## Os03g0852900, Cleavage and polyadenylation specifity factor, Oryza sativa

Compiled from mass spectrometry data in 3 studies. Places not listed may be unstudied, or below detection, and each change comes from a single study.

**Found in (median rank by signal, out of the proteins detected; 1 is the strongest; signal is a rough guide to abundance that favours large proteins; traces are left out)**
- seedling | no. 1100 of 4200 (1 study)
- leaf | no. 3200 of 7700 (2 studies, 2900 to 3600)
- seed | no. 3300 of 6000 (1 study)